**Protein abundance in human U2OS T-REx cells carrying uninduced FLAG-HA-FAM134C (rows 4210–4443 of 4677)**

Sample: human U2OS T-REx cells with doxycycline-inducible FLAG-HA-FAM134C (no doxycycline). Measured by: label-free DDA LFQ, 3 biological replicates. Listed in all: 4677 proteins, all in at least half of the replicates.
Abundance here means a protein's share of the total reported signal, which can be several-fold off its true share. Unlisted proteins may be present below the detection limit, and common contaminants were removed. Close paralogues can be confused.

SEC11A – Signal peptidase complex catalytic subunit SEC11A [3.6 ppm, found in 2 of 3]
TOMM20 – Mitochondrial import receptor subunit TOM20 homolog [3.6 ppm]
BCL9L – B-cell CLL/lymphoma 9-like protein [3.6 ppm, found in 2 of 3]
TSPO – Translocator protein [3.5 ppm]
CEMIP2 – Cell surface hyaluronidase CEMIP2 [3.5 ppm, found in 2 of 3]
PRORP – Mitochondrial ribonuclease P catalytic subunit [3.5 ppm]
RND3 – Rho-related GTP-binding protein RhoE [3.5 ppm]
ARHGAP12 – Rho GTPase-activating protein 12 [3.5 ppm]
VRK2 – Serine/threonine-protein kinase VRK2 [3.5 ppm]
ARMC9 – LisH domain-containing protein ARMC9 [3.5 ppm]
DVL2 – Segment polarity protein dishevelled homolog DVL-2 [3.5 ppm]
RIOK2 – Serine/threonine-protein kinase RIO2 [3.5 ppm]
SLC1A4 – Neutral amino acid transporter A [3.5 ppm]
MOCOS – Molybdenum cofactor sulfurase [3.5 ppm]
CCDC97 – Coiled-coil domain-containing protein 97 [3.5 ppm]
TMED8 – Protein TMED8 [3.4 ppm]
GNL3 – Guanine nucleotide-binding protein-like 3 [3.4 ppm]
ARL15 – ADP-ribosylation factor-like protein 15 [3.4 ppm]
CEP97 – Centrosomal protein of 97 kDa [3.4 ppm]
LRRC14 – Leucine-rich repeat-containing protein 14 [3.4 ppm]
UTP18 – U3 small nucleolar RNA-associated protein 18 homolog [3.4 ppm]
ANGEL2 – Protein angel homolog 2 [3.4 ppm]
RPS6KA4 – Ribosomal protein S6 kinase alpha-4 [3.4 ppm]
RABL3 – Rab-like protein 3 [3.4 ppm, found in 2 of 3]
ATP2B4 – Plasma membrane calcium-transporting ATPase 4 [3.4 ppm]
RPTOR – Regulatory-associated protein of mTOR [3.4 ppm]
ARHGEF28 – Rho guanine nucleotide exchange factor 28 [3.4 ppm]
SSH3 – Protein phosphatase Slingshot homolog 3 [3.4 ppm, found in 2 of 3]
RABEP2 – Rab GTPase-binding effector protein 2 [3.4 ppm]
MTLN – Mitoregulin [3.4 ppm]
POLR3D – DNA-directed RNA polymerase III subunit RPC4 [3.4 ppm, found in 2 of 3]
PARG – Poly(ADP-ribose) glycohydrolase [3.4 ppm]
ANKRD40 – Ankyrin repeat domain-containing protein 40 [3.4 ppm]
DIAPH2 – Protein diaphanous homolog 2 [3.4 ppm]
FBXO44 – F-box only protein 44 [3.4 ppm]
RELCH – RAB11-binding protein RELCH [3.3 ppm]
NAA38 – N-alpha-acetyltransferase 38, NatC auxiliary subunit [3.3 ppm]
CD320 – CD320 antigen [3.3 ppm]
CHMP1B – Charged multivesicular body protein 1b [3.3 ppm, found in 2 of 3]
DCBLD2 – Discoidin, CUB and LCCL domain-containing protein 2 [3.3 ppm, found in 2 of 3]
CHTOP – Chromatin target of PRMT1 protein [3.3 ppm]
PROSER2 – Proline and serine-rich protein 2 [3.3 ppm, found in 2 of 3]
ERLEC1 – Endoplasmic reticulum lectin 1 [3.3 ppm]
OS9 – Protein OS-9 [3.3 ppm, found in 2 of 3]
CASC3 – Protein CASC3 [3.3 ppm]
PHACTR4 – Phosphatase and actin regulator 4 [3.3 ppm, found in 2 of 3]
PHLDB2 – Pleckstrin homology-like domain family B member 2 [3.3 ppm]
OPLAH – 5-oxoprolinase [3.3 ppm, found in 2 of 3]
MRM3 – rRNA methyltransferase 3, mitochondrial [3.3 ppm, found in 2 of 3]
TFE3/MITF – Transcription factor E3 [3.3 ppm]
SERPINE1 – Plasminogen activator inhibitor 1 [3.3 ppm]
TBP – TATA-box-binding protein [3.3 ppm]
TARS3 – Threonine--tRNA ligase 2, cytoplasmic [3.3 ppm]
SELENOO – Protein adenylyltransferase SelO, mitochondrial [3.3 ppm]
FBXO9 – F-box only protein 9 [3.3 ppm]
CASK – Peripheral plasma membrane protein CASK [3.2 ppm]
TIMM17A/TIMM17B – Mitochondrial import inner membrane translocase subunit Tim17-A [3.2 ppm]
AIDA – Axin interactor, dorsalization-associated protein [3.2 ppm]
PPIL2 – RING-type E3 ubiquitin-protein ligase PPIL2 [3.2 ppm]
ACAD8 – Isobutyryl-CoA dehydrogenase, mitochondrial [3.2 ppm]
SEPTIN6 – Septin-6 [3.2 ppm, found in 2 of 3]
COA1 – Cytochrome c oxidase assembly factor 1 homolog [3.2 ppm]
SLC44A1 – Choline transporter-like protein 1 [3.2 ppm]
RIOK3 – Serine/threonine-protein kinase RIO3 [3.2 ppm]
C2CD5 – C2 domain-containing protein 5 [3.2 ppm]
PLA2G15 – Lysosomal phospholipase A and acyltransferase [3.2 ppm]
PDLIM3 – PDZ and LIM domain protein 3 [3.2 ppm]
MARS2 – Methionine--tRNA ligase, mitochondrial [3.2 ppm]
OPCML – Opioid-binding protein/cell adhesion molecule [3.2 ppm, found in 2 of 3]
CDK5 – Cyclin-dependent kinase 5 [3.2 ppm]
MTFR1L – Mitochondrial fission regulator 1-like [3.2 ppm]
DDX41 – Probable ATP-dependent RNA helicase DDX41 [3.2 ppm]
TPX2 – Targeting protein for Xklp2 [3.2 ppm]
HAX1 – HCLS1-associated protein X-1 [3.2 ppm]
PIK3C3 – Phosphatidylinositol 3-kinase catalytic subunit type 3 [3.2 ppm]
FUT8 – Alpha-(1,6)-fucosyltransferase [3.2 ppm]
MFAP1 – Microfibrillar-associated protein 1 [3.2 ppm]
EP400 – E1A-binding protein p400 [3.2 ppm]
CASTOR2/CASTOR1 – Cytosolic arginine sensor for mTORC1 subunit 2 [3.2 ppm]
EXOC6 – Exocyst complex component 6 [3.2 ppm]
TRMT2A – tRNA (uracil-5-)-methyltransferase homolog A [3.1 ppm]
ROBO1 – Roundabout homolog 1 [3.1 ppm]
TERF2IP – Telomeric repeat-binding factor 2-interacting protein 1 [3.1 ppm]
RANGRF – Ran guanine nucleotide release factor [3.1 ppm]
RBM5 – RNA-binding protein 5 [3.1 ppm]
AUH – Methylglutaconyl-CoA hydratase, mitochondrial [3.1 ppm]
DENND10/DENND10P1 – DENN domain-containing protein 10 [3.1 ppm]
RETREG3 – Reticulophagy regulator 3 [3.1 ppm]
POLR1G – DNA-directed RNA polymerase I subunit RPA34 [3.1 ppm]
UNC119B – Protein unc-119 homolog B [3.1 ppm, found in 2 of 3]
MPV17 – Mitochondrial inner membrane protein Mpv17 [3.1 ppm]
GM2A – Ganglioside GM2 activator [3.1 ppm, found in 2 of 3]
TENM3 – Teneurin-3 [3.1 ppm, found in 2 of 3]
STOM – Stomatin [3.1 ppm]
CCDC117 – Coiled-coil domain-containing protein 117 [3.1 ppm]
MED6 – Mediator of RNA polymerase II transcription subunit 6 [3.1 ppm]
PANK4 – 4'-phosphopantetheine phosphatase [3.1 ppm, found in 2 of 3]
PTRH1 – Peptidyl-tRNA hydrolase [3.1 ppm]
NSRP1 – Nuclear speckle splicing regulatory protein 1 [3.1 ppm]
PPP1R18 – Phostensin [3.1 ppm]
PARVB – Beta-parvin [3.1 ppm, found in 2 of 3]
NOL3 – Nucleolar protein 3 [3.1 ppm]
NPC1 – NPC intracellular cholesterol transporter 1 [3.1 ppm]
TRIR – Telomerase RNA component interacting RNase [3.1 ppm, found in 2 of 3]
BLTP3A – Bridge-like lipid transfer protein family member 3A [3 ppm]
TRIM58 – E3 ubiquitin-protein ligase TRIM58 [3 ppm, found in 2 of 3]
RABAC1 – Prenylated Rab acceptor protein 1 [3 ppm, found in 2 of 3]
IRF2BP1 – Interferon regulatory factor 2-binding protein 1 [3 ppm]
TOR4A – Torsin-4A [3 ppm]
PAXBP1 – PAX3- and PAX7-binding protein 1 [3 ppm]
STK24 – Serine/threonine-protein kinase 24 [3 ppm]
HNRNPUL2 – Heterogeneous nuclear ribonucleoprotein U-like protein 2 [3 ppm]
OAS3 – 2'-5'-oligoadenylate synthase 3 [3 ppm]
AMD1 – S-adenosylmethionine decarboxylase proenzyme [3 ppm]
RCHY1 – RING finger and CHY zinc finger domain-containing protein 1 [3 ppm]
WEE1 – Wee1-like protein kinase [3 ppm, found in 2 of 3]
OGFOD2 – 2-oxoglutarate and iron-dependent oxygenase domain-containing protein 2 [3 ppm]
CRYBG3 – Very large A-kinase anchor protein [2.9 ppm]
NHP2 – H/ACA ribonucleoprotein complex subunit 2 [2.9 ppm]
DDX49 – Probable ATP-dependent RNA helicase DDX49 [2.9 ppm]
MSRB3 – Methionine-R-sulfoxide reductase B3 [2.9 ppm]
C1D – Nuclear nucleic acid-binding protein C1D [2.9 ppm]
NFAT5 – Nuclear factor of activated T-cells 5 [2.9 ppm]
KIAA2013 – Uncharacterized protein KIAA2013 [2.9 ppm]
NQO2 – Ribosyldihydronicotinamide dehydrogenase [quinone] [2.9 ppm]
ECSIT – Evolutionarily conserved signaling intermediate in Toll pathway, mitochondrial [2.9 ppm]
RPAIN – RPA-interacting protein [2.9 ppm]
RP9 – Retinitis pigmentosa 9 protein [2.9 ppm, found in 2 of 3]
TEP1 – Telomerase protein component 1 [2.9 ppm]
TBC1D2 – TBC1 domain family member 2A [2.9 ppm]
LSR – Lipolysis-stimulated lipoprotein receptor [2.9 ppm, found in 2 of 3]
CYLD – Ubiquitin carboxyl-terminal hydrolase CYLD [2.9 ppm]
POLR1E – DNA-directed RNA polymerase I subunit RPA49 [2.8 ppm, found in 2 of 3]
MELK – Maternal embryonic leucine zipper kinase [2.8 ppm]
NOC2L – Nucleolar complex protein 2 homolog [2.8 ppm]
TRIML2 – Probable E3 ubiquitin-protein ligase TRIML2 [2.8 ppm]
PPP3CB – Serine/threonine-protein phosphatase 2B catalytic subunit beta isoform [2.8 ppm, found in 2 of 3]
SLC25A19 – Mitochondrial thiamine pyrophosphate carrier [2.8 ppm]
SRSF4 – Serine/arginine-rich splicing factor 4 [2.8 ppm, found in 2 of 3]
TMEM205 – Transmembrane protein 205 [2.8 ppm, found in 2 of 3]
TMT1B – Thiol S-methyltransferase TMT1B [2.8 ppm]
ZBTB21 – Zinc finger and BTB domain-containing protein 21 [2.8 ppm, found in 2 of 3]
ANKRD2 – Ankyrin repeat domain-containing protein 2 [2.8 ppm]
SNRNP27 – U4/U6.U5 small nuclear ribonucleoprotein 27 kDa protein [2.8 ppm]
PLD3 – 5'-3' exonuclease PLD3 [2.8 ppm]
PTPN14 – Tyrosine-protein phosphatase non-receptor type 14 [2.8 ppm]
COG3 – Conserved oligomeric Golgi complex subunit 3 [2.8 ppm]
PTGFRN – Prostaglandin F2 receptor negative regulator [2.8 ppm]
SLC5A3 – Sodium/myo-inositol cotransporter [2.8 ppm]
ARK2N – Protein ARK2N [2.8 ppm]
RAB2B – Ras-related protein Rab-2B [2.8 ppm]
C1GALT1C1 – C1GALT1-specific chaperone 1 [2.8 ppm]
CCNK – Cyclin-K [2.8 ppm]
TCEAL3/TCEAL5/TCEAL6 – Transcription elongation factor A protein-like 3 [2.8 ppm]
RASA1 – Ras GTPase-activating protein 1 [2.8 ppm]
TAF7 – Transcription initiation factor TFIID subunit 7 [2.8 ppm]
RHOBTB3 – Rho-related BTB domain-containing protein 3 [2.8 ppm]
RHOF – Rho-related GTP-binding protein RhoF [2.8 ppm]
GOLM1 – Golgi membrane protein 1 [2.8 ppm]
MED25 – Mediator of RNA polymerase II transcription subunit 25 [2.7 ppm]
CFAP298 – Cilia- and flagella-associated protein 298 [2.7 ppm, found in 2 of 3]
ERCC4 – DNA repair endonuclease XPF [2.7 ppm]
QPCTL – Glutaminyl-peptide cyclotransferase-like protein [2.7 ppm]
LAYN – Layilin [2.7 ppm, found in 2 of 3]
TBC1D2B – TBC1 domain family member 2B [2.7 ppm]
POLE4 – DNA polymerase epsilon subunit 4 [2.7 ppm, found in 2 of 3]
SNAPC1 – snRNA-activating protein complex subunit 1 [2.7 ppm]
TVP23B/TVP23C – Golgi apparatus membrane protein TVP23 homolog B [2.7 ppm]
TMCO1 – Calcium load-activated calcium channel [2.7 ppm]
GDAP1 – Ganglioside-induced differentiation-associated protein 1 [2.7 ppm]
LRCH2 – Leucine-rich repeat and calponin homology domain-containing protein 2 [2.7 ppm]
APPL2 – DCC-interacting protein 13-beta [2.7 ppm]
CEP85 – Centrosomal protein of 85 kDa [2.7 ppm]
PI4KA – Phosphatidylinositol 4-kinase alpha [2.7 ppm]
GTPBP8 – GTP-binding protein 8 [2.7 ppm]
HEMK2 – Methyltransferase HEMK2 [2.7 ppm]
FGF2 – Fibroblast growth factor 2 [2.7 ppm]
ABL2/ABL1 – Tyrosine-protein kinase ABL2 [2.7 ppm]
MORF4L2 – Mortality factor 4-like protein 2 [2.7 ppm]
SYNRG – Synergin gamma [2.7 ppm]
RALBP1 – RalA-binding protein 1 [2.7 ppm]
MED16 – Mediator of RNA polymerase II transcription subunit 16 [2.7 ppm]
SMYD2 – N-lysine methyltransferase SMYD2 [2.7 ppm]
DEPDC7 – DEP domain-containing protein 7 [2.7 ppm]
TIPIN – TIMELESS-interacting protein [2.6 ppm]
NDUFB11 – NADH dehydrogenase [ubiquinone] 1 beta subcomplex subunit 11, mitochondrial [2.6 ppm, found in 2 of 3]
RAB5A – Ras-related protein Rab-5A [2.6 ppm]
ARL6 – ADP-ribosylation factor-like protein 6 [2.6 ppm]
RFPL4AL1/RFPL4A – Ret finger protein-like 4A-like protein 1 [2.6 ppm, found in 2 of 3]
MCL1 – Induced myeloid leukemia cell differentiation protein Mcl-1 [2.6 ppm]
PTTG2/PTTG1/PTTG3P – Securin-2 [2.6 ppm]
DNAAF9 – Dynein axonemal assembly factor 9 [2.6 ppm]
FLVCR1 – Choline/ethanolamine transporter FLVCR1 [2.6 ppm, found in 2 of 3]
AP1S2 – AP-1 complex subunit sigma-2 [2.6 ppm]
MAPKAP1 – Target of rapamycin complex 2 subunit MAPKAP1 [2.6 ppm]
SPATS2 – Spermatogenesis-associated serine-rich protein 2 [2.6 ppm]
PHKG2 – Phosphorylase b kinase gamma catalytic chain, liver/testis isoform [2.6 ppm]
APP – Amyloid-beta precursor protein [2.5 ppm]
PALD1 – Paladin [2.5 ppm]
DSCC1 – Sister chromatid cohesion protein DCC1 [2.5 ppm, found in 2 of 3]
DOCK10 – Dedicator of cytokinesis protein 10 [2.5 ppm]
FRMD6 – FERM domain-containing protein 6 [2.5 ppm]
SLC27A1 – Long-chain fatty acid transport protein 1 [2.5 ppm]
DIDO1 – Death-inducer obliterator 1 [2.5 ppm]
MYZAP/POLR2M – Myocardial zonula adherens protein [2.5 ppm]
FNDC3B – Fibronectin type III domain-containing protein 3B [2.5 ppm]
C1orf122 – Uncharacterized protein C1orf122 [2.5 ppm]
MORC3 – MORC family CW-type zinc finger protein 3 [2.5 ppm]
COG8 – Conserved oligomeric Golgi complex subunit 8 [2.4 ppm]
VANGL1 – Vang-like protein 1 [2.4 ppm]
CMTR2 – Cap-specific mRNA (nucleoside-2'-O-)-methyltransferase 2 [2.4 ppm]
TOMM40 – Mitochondrial import receptor subunit TOM40 homolog [2.4 ppm, found in 2 of 3]
KLHL11 – Kelch-like protein 11 [2.4 ppm, found in 2 of 3]
TCEAL1 – Transcription elongation factor A protein-like 1 [2.4 ppm]
NHSL3 – NHS-like protein 3 [2.4 ppm]
MED31 – Mediator of RNA polymerase II transcription subunit 31 [2.4 ppm]
TTK – Dual specificity protein kinase TTK [2.4 ppm]
AKAP10 – A-kinase anchor protein 10, mitochondrial [2.4 ppm, found in 2 of 3]
MICALL2 – MICAL-like protein 2 [2.4 ppm]
TRIM22 – E3 ubiquitin-protein ligase TRIM22 [2.4 ppm]
PUS7L – Pseudouridylate synthase PUS7L [2.4 ppm]
FADS3 – Fatty acid desaturase 3 [2.4 ppm]
MT-CO2 – Cytochrome c oxidase subunit 2 [2.4 ppm]
TANGO6 – Transport and Golgi organization protein 6 homolog [2.4 ppm]
MED8 – Mediator of RNA polymerase II transcription subunit 8 [2.4 ppm]
KCNN4 – Intermediate conductance calcium-activated potassium channel protein 4 [2.4 ppm]
FBH1 – F-box DNA helicase 1 [2.4 ppm]
PEX11B – Peroxisomal membrane protein 11B [2.4 ppm]
LAMC2 – Laminin subunit gamma-2 [2.3 ppm]
RPS10-NUDT3 – Small ribosomal subunit protein eS10 [2.3 ppm, found in 2 of 3]
ATM – Serine-protein kinase ATM [2.3 ppm]
NT5DC3 – 5'-nucleotidase domain-containing protein 3 [2.3 ppm]
AKAP1 – A-kinase anchor protein 1, mitochondrial [2.3 ppm]
WWP2 – NEDD4-like E3 ubiquitin-protein ligase WWP2 [2.3 ppm, found in 2 of 3]